**SF3A1 – Splicing factor 3a subunit 1, Sus scrofa**

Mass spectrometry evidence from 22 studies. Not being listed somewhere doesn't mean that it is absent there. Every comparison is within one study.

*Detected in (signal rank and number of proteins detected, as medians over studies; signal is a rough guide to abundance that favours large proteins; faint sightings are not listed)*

  granulosa cells  rank 280 of 4300 (1 study)
  endometrium  rank 360 of 5100 (1 study)
  peripheral blood mononuclear cells  rank 350 of 2800 (1 study)
  pancreatic ductal organoids  rank 710 of 8300 (1 study)
  duodenum  rank 560 of 3500 (1 study)
  airway leukocytes  rank 470 of 2400 (1 study)
  IPEC-J2 cells (Sus scrofa with Salmonella enterica)  rank 460 of 2100 (1 study)
  IPEC-J2 cells  rank 580 of 2000 (1 study)
  anterior pituitary cells  rank 1000 of 6400 (1 study)
  lung lower lobe  rank 750 of 3200 (1 study)
  ileum  rank 810 of 3300 (1 study)
  jejunum  rank 840 of 3500 (1 study)
  lung upper lobe  rank 780 of 2900 (1 study)
  cecum  rank 900 of 3500 (1 study)
  lung  rank 1100 of 4200 (2 studies, 580 to 1600)
  left atrium  rank 1200 of 5200 (1 study)
  right atrium  rank 1300 of 5200 (1 study)
  pituitary gland  rank 1400 of 6400 (1 study)
  kidney  rank 1000 of 3300 (1 study)
  right ventricle  rank 1300 of 5000 (1 study)
  left ventricle  rank 1300 of 5000 (1 study)
  glomerulus  rank 710 of 1400 (1 study)
  pancreas  rank 1600 of 6500 (2 studies, 1400 to 1800)
  proximal colon  rank 1200 of 3500 (1 study)
  lung  rank 1500 of 4600 (1 study)
  liver  rank 1800 of 5600 (1 study)
  stomach pylorus  rank 1400 of 3000 (1 study)
  breast  rank 1400 of 2200 (1 study)
  longissimus dorsi muscle  rank 2100 of 5100 (1 study)
  heart  rank 1600 of 2400 (1 study)
  distal colon  rank 1900 of 3200 (1 study)
  cerebral cortex  rank 2500 of 4600 (1 study)
  caudate nucleus  rank 3200 of 5100 (1 study)

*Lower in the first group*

  6 months vs 0 months old, large-body Lijiang pigs [longissimus dorsi muscle of large-body Lijiang pigs]: 2.5× (n=3)
  6 months vs 0 months old, small-body Lijiang pigs [longissimus dorsi muscle of small-body Lijiang pigs]: 2.3× (n=3)